**Polar metabolites of the kidney in young adult female C57BL/6 mice**

Kidneys of 3-month-old female C57BL/6NCrl mice were snap frozen, homogenized in methanol and water, and analysed with a targeted negative-mode LC-MS/MS panel of small polar metabolites. The samples are part of a survey of how metabolism in twelve organs shifts with age and sex in mice.

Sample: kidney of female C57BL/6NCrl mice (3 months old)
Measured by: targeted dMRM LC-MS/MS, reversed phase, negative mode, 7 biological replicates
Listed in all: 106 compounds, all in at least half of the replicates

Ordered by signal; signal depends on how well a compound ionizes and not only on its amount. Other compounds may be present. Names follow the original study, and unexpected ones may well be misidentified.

rank	molecule
1	Malic acid
2	Glycerol 3-phosphate
3	Succinic acid
4	AMP or dGMP
5	UDP-glucose or UDP-galactose
6	Glutathione disulfide
7	Glutamic acid
8	Aspartic acid
9	Taurine
10	NAD+
11	UMP
12	Citric acid or Isocitric acid
13	myo-Inositol
14	UDP-N-acetylglucosamine
15	Citramalic acid or 2-Hydroxyglutaric acid
16	IMP
17	Phosphoethanolamine
18	Uric acid
19	Uridine
20	Lactic acid
21	Xanthine
22	3-Hydroxybutyric acid
23	Hypoxanthine
24	Sedoheptulose 7-phosphate
25	Pantothenic acid
26	Phenylalanine
27	dGDP or ADP
28	dGTP or ATP
29	Homocitric acid
30	Tryptophan
31	Uracil
32	Malonic acid
33	Aconitic acid
34	Taurocholic acid
35	Phosphoenolpyruvic acid
36	NADH
37	Glucose 1-phosphate or Glucose 6-phosphate or Fructose 6-phosphate
38	Ribose 5-phosphate or Xylulose 5-phosphate or Arabinose 5-phosphate
39	CMP
40	N-Acetylglucosamine 6-phosphate or N-Acetylglucosamine 1-phosphate
41	Xanthosine
42	Tyrosine
43	5'-Methylthioadenosine
44	Creatine
45	Galactonic acid or Gluconic acid
46	Methionine
47	2-Aminoadipic acid
48	Sphinganine
49	4-Hydroxyglutamic acid
50	Adenylosuccinic acid
51	Carnitine
52	2-Phosphoglyceric acid
53	UTP
54	S-Adenosylhomocysteine
55	Carbamoylaspartic acid
56	Threonine
57	Adenine
58	Glutamine
59	FAD
60	NADP+
61	Salicylic acid
62	Dihydroxyacetone phosphate
63	IDP
64	UDP
65	Salicyluric acid
66	ITP
67	Guanine
68	Serine
69	Maleic acid
70	Mannose or Sorbose
71	Adipic acid or Methylglutaric acid or 2,2-Dimethylsuccinic acid
72	N-Acetylglucosamine or N-Acetylgalactosamine
73	Cystine
74	Orotic acid
75	cAMP
76	Allantoin
77	Histidine
78	Thiamine
79	4-Hydroxybenzoic acid
80	4-Pyridoxic acid
81	Pyridoxal 5'-phosphate
82	Glyceric acid
83	GDP
84	CDP
85	2,3-Dihydroxybenzoic acid
86	Riboflavin
87	N-Acetylneuraminic acid
88	trans-4-Hydroxyproline
89	Asparagine
90	Deoxyuridine
91	Argininosuccinic acid
92	Arginine
93	Citrulline
94	Leucine or Isoleucine
95	Pyridoxal
96	Arabinose or Xylose
97	GTP
98	Kynurenine
99	5-Phosphomevalonic acid
100	Nicotinic acid mononucleotide
101	2,3-Dihydroxyisovaleric acid
102	Proline
103	NADPH
104	Creatinine
105	cGMP
106	Thymine

Malic, succinic and other TCA-cycle acids lead the list together with glycerol 3-phosphate and adenine nucleotides. myo-Inositol, an osmolyte that protects renal medullary cells against high salt and urea, is well represented. Purine breakdown products such as uric acid, xanthine and hypoxanthine are also prominent.